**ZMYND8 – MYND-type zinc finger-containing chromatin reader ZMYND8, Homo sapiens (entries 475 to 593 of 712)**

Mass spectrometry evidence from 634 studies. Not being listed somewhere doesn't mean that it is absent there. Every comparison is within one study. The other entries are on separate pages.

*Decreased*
- day 10 of neuronal differentiation vs undifferentiated iPSCs — human KOLF2.1J iPSCs differentiated into neurons in culture — 1.5x (n=5)
- day 14 of neuronal differentiation vs undifferentiated iPSCs — human KOLF2.1J iPSCs differentiated into neurons in culture — 1.8x (n=5)
- day 21 of neuronal differentiation vs undifferentiated iPSCs — human KOLF2.1J iPSCs differentiated into neurons in culture — 2.1x (n=5)
- day 28 of neuronal differentiation vs undifferentiated iPSCs — human KOLF2.1J iPSCs differentiated into neurons in culture — 2.8x (n=5)
- day 1 vs day 0 of doxycycline-induced NGN3 differentiation — human NGN3-inducible iPSC-derived neurons (NGN3m line) differentiated in culture — 1.5x (n=3)
- day 9 of differentiation vs day 0 iPSCs — human Ff-I01 iPSCs differentiated into hepatocyte-like cells in 2D culture — 1.4x (n=3)
- day 11 of differentiation vs day 0 iPSCs — human Ff-I01 iPSCs differentiated into hepatocyte-like cells in 2D culture — 1.5x (n=3)
- day 13 of differentiation vs day 0 iPSCs — human Ff-I01 iPSCs differentiated into hepatocyte-like cells in 2D culture — 1.7x (n=3)
- day 17 of differentiation vs day 0 iPSCs — human Ff-I01 iPSCs differentiated into hepatocyte-like cells in 2D culture — 1.6x (n=2)
- day 21 of differentiation vs day 0 iPSCs — human Ff-I01 iPSCs differentiated into hepatocyte-like cells in 2D culture — 2.1x (n=3)
- heat shock (0 h recovery) vs mock shock — NP-40-soluble proteins of human K562 cells — 1.7x (n=3)
- heat shock (1 h recovery) vs mock shock — NP-40-soluble proteins of human K562 cells — 1.4x (n=3)
- heat shock (2 h recovery) vs mock shock — NP-40-soluble proteins of human K562 cells — 1.4x (n=3)
- imatinib-resistant ImR vs parental K562, both drug-free — human K562 chronic myeloid leukemia cells and their imatinib-resistant derivative ImR — 1.4x (n=4)
- differentiation day 3 (72 h) vs proliferating myoblasts (day -1) — immortalized human KM155C25 skeletal muscle satellite cells — 1.5x (n=3)
- differentiation day 4 (96 h) vs proliferating myoblasts (day -1) — immortalized human KM155C25 skeletal muscle satellite cells — 1.5x (n=3)
- LNCaP prostate cancer cells vs benign RWPE-1 cells, both in MEM — human LNCaP prostate cancer cells vs human RWPE-1 benign prostate epithelial cells — 1.5x (n=3)
- TGF-β1 (10 days) vs untreated — human MCF10A cells — 1.3x (n=2)
- STARD7 shRNA knockdown vs control shRNA — human MCF7 breast cancer cells — 1.6x (n=3)
- palbociclib (7 days) vs DMSO, in serum-containing medium — human MDA-MB-231 breast cancer cells — 1.3x (n=2)
- palbociclib (7 days) vs DMSO, serum-free medium for the last 24 h — human MDA-MB-231 breast cancer cells — 1.4x (n=3)
- actinomycin D (18 h) vs untreated — human MDA-MB-231 breast cancer cells — 1.6x (n=5)
- BCL2 inhibitor (72 h) vs DMSO — human high-grade serous ovarian cancer cells — 2.6x (n=3)
- PC3 prostate cancer cells vs benign RWPE-1 cells, both in MEM — human PC3 prostate cancer cells vs human RWPE-1 benign prostate epithelial cells — 1.6x (n=3)
- day 18 vs day 0 of neuronal induction, 2D culture — human ReNcell neural stem cells differentiated into neurons — 1.4x (n=2)
- day 8 vs day 0 of neuronal induction, 3D culture — human ReNcell neural stem cells differentiated into neurons — 1.4x (n=2)
- FT671 vs DMSO, undifferentiated — human SH-SY5Y neuroblastoma cells — 1.5x (n=3)
- differentiation for 10 days vs undifferentiated, wild type — human SH-SY5Y neuroblastoma cells — 2.3x (n=3)
- 10-fold excess cysteine vs complete medium (24 h) — human SKBR3 cells — 1.7x (n=3)
- VZV infection (48 h) vs uninfected — human SK-N-BE2 neuroblastoma cells — 1.6x (n=12)
- PIK3R2 siRNA vs nonspecific siRNA — human SKOV3 ovarian cancer cells — 2x (n=3)
- MZ1-resistant vs parental — human SUM159 breast cancer cells — 1.6x (n=4)
- PMA-differentiated M0 macrophages vs undifferentiated THP-1 monocytes — PMA-differentiated human THP-1 macrophages vs human THP-1 cells — 1.6x (n=3)
- H2O2 (20 min) vs untreated — chromatin fraction of human U2OS cells — 1.6x (n=4)
- reconditioning with whole blood vs decellularized — tissue-engineered human veins — 1.5x (n=15)
- etoposide-resistant WERI-ETOR vs parental WERI-RB1 — human WERI-RB1 retinoblastoma cells — 1.7x (n=5)
- aging vs control — human WI-38 fibroblast cells — 2x

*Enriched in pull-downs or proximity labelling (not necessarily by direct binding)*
- ARNTL pull-down vs IgG, enzalutamide-resistant 42D cells — RIME pull-downs from human 42D enzalutamide-resistant prostate cancer cells — quantified only in ARNTL 42D (n=4)
- BRD9-TurboID vs mCherry-TurboID control — streptavidin pull-downs of biotinylated proteins from human A549 cells expressing BRD9-TurboID vs streptavidin pull-downs of biotinylated proteins from human A549 cells expressing mCherry-TurboID — 8x (n=3)
- guanidine-extracted ECM-enriched fraction vs tissue lysis buffer soluble fraction — engineered vascular tissues (fibrin-based 3D hydrogels) from primary human aortic smooth muscle cells, deglycosylated — 7.8x (n=7)
- HDAC1-FLAG pull-down vs control pull-down — anti-FLAG pull-downs from human HAP1 cells — 43x (n=3)
- base-edited endogenous p53-BirA* fusion vs uncut T2A-BirA* cells (no guide RNA) — streptavidin pull-downs from human HCT116 cells — 6.6x (n=3)
- INTS13 C-terminal deletion pull-down vs GFP control, normal growth — tandem affinity purifications from human HEK Flp-In cells — 500x (n=4)
- INTS13 C-terminal deletion pull-down vs GFP control, glucose starvation — tandem affinity purifications from human HEK Flp-In cells — 300x (n=4)
- INTS13 C-terminal deletion pull-down vs GFP control, EGF stimulation — tandem affinity purifications from human HEK Flp-In cells — 450x (n=4)
- INTS13 C-terminal deletion pull-down vs GFP control, heat stress — tandem affinity purifications from human HEK Flp-In cells — 640x (n=4)
- BirA*Flag-tLT330 pull-down vs BirA*Flag alone — streptavidin pull-downs from human HEK293 cells — 3.5x (n=3)
- tLT330-BirA*Flag pull-down vs BirA*Flag alone — streptavidin pull-downs from human HEK293 cells — 7.1x (n=3)
- CPOX-HA pull-down vs mock — anti-HA pull-downs from human HEK293 cells — 3.1x (n=4)
- BirA*-CoREST1 pull-down vs BirA*-NLS — streptavidin pull-downs from human HEK293T cells transiently expressing BirA* fusion proteins — 4x (n=3)
- BirA*-PHF21A pull-down vs BirA*-NLS — streptavidin pull-downs from human HEK293T cells transiently expressing BirA* fusion proteins — 4x (n=3)
- anti-GFP vs anti-IgG pull-down, cells expressing GFP — immunoprecipitates from human HEK293T cells — quantified only in anti-GFP, GFP (n=3)
- anti-GFP vs anti-IgG pull-down, cells expressing GFP-SPP — immunoprecipitates from human HEK293T cells — quantified only in anti-GFP, GFP-SPP (n=3)
- anti-GFP vs anti-IgG pull-down, cells expressing mRFP-Q74 and GFP — immunoprecipitates from human HEK293T cells — quantified only in anti-GFP, Q74+GFP (n=3)
- anti-GFP vs anti-IgG pull-down, cells expressing mRFP-Q74 and GFP-SPP — immunoprecipitates from human HEK293T cells — quantified only in anti-GFP, Q74+SPP (n=3)
- MBD3-3xFLAG pull-down vs untagged control pull-down — anti-FLAG pull-downs from nuclear extract of human induced pluripotent stem cells — 32x (n=3)
- anti-GATA4 pull-down from wild-type vs GATA4-knockout cells — anti-GATA4 pull-downs from nuclear extracts of human iPSC-derived cardiac progenitors — 5.5x (n=3)
- GFP-LSD1 pull-down vs control pull-down — anti-GFP pull-downs from nuclear extracts of human K562 cells — 4.4x (n=3)
- ARNTL pull-down vs IgG, cells in FBS — RIME pull-downs from human LNCaP prostate cancer cells — quantified only in ARNTL FBS (n=4)
- ARNTL pull-down vs IgG, cells treated with enzalutamide for 48 h — RIME pull-downs from human LNCaP prostate cancer cells — quantified only in ARNTL enzalutamide (n=4)
- IRF9-TurboID vs TurboID-GFP, both with IFN-α2 for 20 min — streptavidin pull-downs of biotinylated proteins from human MRC-5/hTERT lung fibroblasts expressing TurboID fusions — quantified only in IRF9 20 min (n=3)
- IRF9-TurboID vs TurboID-GFP, both with IFN-α2 for 120 min — streptavidin pull-downs of biotinylated proteins from human MRC-5/hTERT lung fibroblasts expressing TurboID fusions — quantified only in IRF9 120 min (n=3)
- C/EBPα p42-BirA vs BirA alone — neutravidin pull-downs of biotinylated proteins from human NB4 cells expressing BirA ligase — 4.4x (n=8)
- C/EBPα p30-BirA vs BirA alone — neutravidin pull-downs of biotinylated proteins from human NB4 cells expressing BirA ligase — 3.6x (n=4)
- anti-BAF155 pull-down vs rabbit IgG control — co-immunoprecipitations from nuclear fractions of human NCI-H660 cells — quantified only in BAF155 H660 (n=3)
- anti-PCGF6 pull-down vs rabbit IgG, DMSO-treated cells — RIME pull-downs from human OCI-Ly7 lymphoma cells — quantified only in PCGF6 DMSO (n=4)
- TurboID-TRIM52 pull-down vs TurboID-EGFP pull-down, both untreated — streptavidin pull-downs of biotinylated proteins from human RKO cells expressing TurboID-TRIM52 vs streptavidin pull-downs of biotinylated proteins from human RKO cells expressing TurboID-EGFP — 67x (n=3)
- TurboID-TRIM52 pull-down vs TurboID-EGFP pull-down, both with epoxomicin — streptavidin pull-downs of biotinylated proteins from human RKO cells expressing TurboID-TRIM52 vs streptavidin pull-downs of biotinylated proteins from human RKO cells expressing TurboID-EGFP — 18x (n=3)
- miniTurbo-mCherry-p62 proximity labelling vs mCherry-p62 without miniTurbo — streptavidin pull-downs of biotinylated proteins from human RPE1 cells stably expressing mCherry-p62 — 2.8x (n=4)
- XPC-GFP pull-down vs GFP-NLS pull-down, both UV-C irradiated — anti-GFP pull-downs from human U2OS (FRT) XPC-knockout cells expressing GFP-tagged proteins — 15x (n=4)
- anti-SUMO2/3 IP vs control IgG IP, in wild-type cells — immunoprecipitates from human U2OS cells — quantified only in WT SUMO2/3 IP (n=3)
- TurboID-TAp53β pull-down vs TurboID alone — streptavidin pull-downs from human U2OS Flp-In T-REx cells expressing TurboID fusions, induced with tetracycline for 24 h — quantified only in TAp53β (n=3)
- TurboID-Δ133p53α pull-down vs TurboID alone — streptavidin pull-downs from human U2OS Flp-In T-REx cells expressing TurboID fusions, induced with tetracycline for 24 h — quantified only in Δ133p53α (n=3)
- TurboID-Δ133p53β pull-down vs TurboID alone — streptavidin pull-downs from human U2OS Flp-In T-REx cells expressing TurboID fusions, induced with tetracycline for 24 h — quantified only in Δ133p53β (n=3)
- TurboID-Δ40p53α pull-down vs TurboID alone — streptavidin pull-downs from human U2OS Flp-In T-REx cells expressing TurboID fusions, induced with tetracycline for 24 h — quantified only in Δ40p53α (n=3)
- H3K9me3-targeted ProtA-Turbo vs IgG-targeted control — streptavidin pull-downs after antibody-targeted ProtA-Turbo biotinylation in human U937 cells — 4.1x (n=3)
- SUMO2/3 pull-down vs IgG control pull-down, vehicle-treated — RIME chromatin pull-downs from human VCaP cells — quantified only in SUMO DMSO vehicle (n=3)
- ZNF436-TurboID pull-down vs GFP control pull-down, both with biotin — streptavidin pull-downs from human embryonic stem cell-derived ventricular cardiomyocytes — 2.8x (n=2)

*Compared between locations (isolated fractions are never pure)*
- embryonal carcinoma cells vs foreskin fibroblasts — Homo sapiens — quantified only in EC cells (n=3)
- nucleus vs cytosol, resting cells — Homo sapiens CD4+ T cells — 2.2x higher (n=3)
- nucleus vs cytoplasm in mock-infected cells — Homo sapiens cultured cells — 130x higher (n=4)
- embryonic stem cells vs foreskin fibroblasts — Homo sapiens — quantified only in hESCs (n=3)
- fibroblasts vs iPSCs — Homo sapiens — 3x lower (n=3)
- foreskin fibroblasts vs H9 embryonic stem cells — Homo sapiens — 2.1x lower (n=3)
- foreskin fibroblasts vs HS980 embryonic stem cells — Homo sapiens — 2x lower (n=3)
- nuclear vs cytoplasmic fraction, mock-infected — Homo sapiens foreskin fibroblasts — quantified only in Nucleus mock (n=3)
- immortalized HCMEC/D3 cells vs primary HBMVEC — Homo sapiens — 1.7x higher (n=3)
- nuclear fraction vs cytoplasmic fraction — Homo sapiens HEK293F cells — quantified only in nucleus input (n=4)
- HT-29 cells vs iPSCs — Homo sapiens — 1.5x lower (n=3)
- HUVECs vs iPSCs — Homo sapiens — 9.7x lower (n=3)
- hiPS cells vs HEK293 cells, both carrying inducible KRAB-dCas9 — Homo sapiens — 3.7x higher (n=3)
- neurites vs somata, wild-type ZNF804A — Homo sapiens iPSC-derived cortical neurons — 2.5x lower (n=5)
- 100,000 g pellet vs 10,000 g pellet — extracellular vesicles from conditioned medium of human Jurkat cells — quantified only in 100K pellet (n=3)
- nucleus vs whole cell input — human neural stem cells — 6.2x higher (n=4)
- nucleus vs cytosol — human neural stem cells — 33x higher (n=4)
- RKO cells vs iPSCs — Homo sapiens — 3x lower (n=3)

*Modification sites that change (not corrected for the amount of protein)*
- K113 acetylation (Q9ULU4): HDAC3 knockout with catalytically inactive HDAC3 vs wild type — human HAP1 cells — 1.6x higher (n=3)
- K200 acetylation (Q9ULU4): HDAC3 knockout with catalytically inactive HDAC3 vs wild type — human HAP1 cells — 2x higher (n=3)
- K333 acetylation (Q9ULU4): MS-275 (3 µM, 6 h) vs untreated — human HAP1 cells — 1.4x higher (n=3)
- K333 acetylation (Q9ULU4): MS-275 (3 µM, 24 h) vs untreated — human HAP1 cells — 1.6x higher (n=3)
- K333 acetylation (Q9ULU4): HDAC3 knockout with catalytically inactive HDAC3 vs wild type — human HAP1 cells — 1.7x higher (n=3)
- K356 acetylation (Q9ULU4): MS-275 (3 µM, 24 h) vs untreated — human HAP1 cells — 1.4x lower (n=3)
- K356 acetylation (Q9ULU4): HDAC3 knockout with catalytically inactive HDAC3 vs wild type — human HAP1 cells — 1.5x higher (n=3)
- K562 acetylation (Q9ULU4): HDAC3 knockout with catalytically inactive HDAC3 vs wild type — human HAP1 cells — 1.8x higher (n=3)
- K627 acetylation (Q9ULU4): HDAC3 knockout with catalytically inactive HDAC3 vs wild type — human HAP1 cells — 1.5x higher (n=3)
- K657 acetylation (Q9ULU4): HDAC3 knockout with catalytically inactive HDAC3 vs wild type — human HAP1 cells — 1.6x higher (n=3)
- S1085 phosphorylation (Q9ULU4): copanlisib plus subasumstat (24 h) vs vehicle control (24 h) — human pancreatic ductal adenocarcinoma cells — 1.6x lower (n=3)
- S1102 phosphorylation (Q9ULU4): vvDD-IL2 vaccinia virus infection vs mock — human PANC-1 pancreatic carcinoma cells — 1.5x lower (n=4)
- S1124 phosphorylation (Q9ULU4): 10% serum (10 min) vs untreated — human HaCaT cells — 11x higher (n=4)
- S1124 phosphorylation (Q9ULU4): copanlisib plus subasumstat (24 h) vs vehicle control (24 h) — human pancreatic ductal adenocarcinoma cells — 2.1x lower (n=3)
- S1124 phosphorylation (Q9ULU4): 8 days vs 0 min of differentiation — human pluripotent stem cells differentiating into cerebral organoids — 1.6x lower (n=4)
- S12 phosphorylation (Q9ULU4): 30 min anti-IgM stimulation vs unstimulated, both with DMSO solvent — human BL-2 Burkitt lymphoma cells — 1.3x lower (n=2)
- S12 phosphorylation (Q9ULU4): MRTX1257 (24 h) vs DMSO — human MIA PaCa-2 pancreatic cancer cells — 2x lower (n=4)
- S12 phosphorylation (Q9ULU4): 4 days vs 0 min of differentiation — human pluripotent stem cells differentiating into cerebral organoids — 1.5x lower (n=4)
- S12 phosphorylation (Q9ULU4): 8 days vs 0 min of differentiation — human pluripotent stem cells differentiating into cerebral organoids — 1.9x lower (n=4)
- S24 phosphorylation (Q9ULU4): 10% serum (10 min) vs untreated — human HepG2 cells — 1.5x higher (n=4)
- S24 phosphorylation (Q9ULU4): LB-100 (4 µM, 12 h) vs untreated — human SW-480 colorectal adenocarcinoma cells — quantified only in untreated (n=4)
- S28 and/or S29 and/or S33 phosphorylation (Q9ULU4): copanlisib (24 h) vs vehicle control (24 h) — human pancreatic ductal adenocarcinoma cells — 2x higher (n=3)
- S28 and/or S29 and/or S33 phosphorylation (Q9ULU4): copanlisib plus subasumstat (24 h) vs vehicle control (24 h) — human pancreatic ductal adenocarcinoma cells — 1.8x higher (n=3)